Title: INF2, Uncharacterized protein in Sus scrofa [A0A286ZUJ0]

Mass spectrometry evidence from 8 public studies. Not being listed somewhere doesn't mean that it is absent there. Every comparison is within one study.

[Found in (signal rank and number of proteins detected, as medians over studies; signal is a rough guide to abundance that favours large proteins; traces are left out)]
- IPEC-J2 cells (Sus scrofa with Salmonella enterica)	rank 560 of 2100 (1 study)
- stomach fundus	rank 630 of 2400 (1 study)
- IPEC-J2 cells	rank 670 of 2000 (1 study)
- caudate nucleus	rank 1600 of 5100 (1 study)
- lung	rank 1700 of 4600 (1 study)
- lung lower lobe	rank 1500 of 3200 (1 study)
- liver	rank 2200 of 5600 (1 study)
- cecum	rank 1800 of 3500 (1 study)
- stomach pylorus	rank 1700 of 3000 (1 study)
- distal colon	rank 1700 of 3200 (1 study)
- endometrium	rank 2300 of 5100 (1 study)
- proximal colon	rank 2000 of 3500 (1 study)
- lung upper lobe	rank 1800 of 2900 (1 study)
- lung	rank 3300 of 6100 (1 study)
- cerebral cortex	rank 3200 of 4600 (1 study)

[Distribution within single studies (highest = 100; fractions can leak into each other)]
- proximal colon 100, distal colon 79, jejunum 54

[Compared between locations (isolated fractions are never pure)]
- gastrointestinal mucus of adult pig | jejunum vs proximal colon | 1.9x lower (n=3)